# Plasmodium falciparum PF3D7_1467900 – Rab GTPase activator, putative

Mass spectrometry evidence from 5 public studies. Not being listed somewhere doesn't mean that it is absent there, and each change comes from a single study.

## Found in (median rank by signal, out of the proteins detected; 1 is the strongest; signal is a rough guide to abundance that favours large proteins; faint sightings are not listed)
* gametocytes	rank 1600 of 4300 (1 study)
* stage V gametocytes	rank 1200 of 2300 (1 study)
* cultured cells	rank 1700 of 3800 (2 studies, 1100 to 2200)
* asexual blood stage (Plasmodium falciparum with Homo sapiens)	rank 2500 of 5900 (1 study)

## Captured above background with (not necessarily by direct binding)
* streptavidin pull-downs from Plasmodium falciparum PfPhIL1-BirA-GFP blood-stage parasites vs streptavidin pull-downs from Plasmodium falciparum 3D7 blood-stage parasites; PhIL1-BirA-GFP with biotin vs wild-type 3D7 with biotin: 2× (n=2)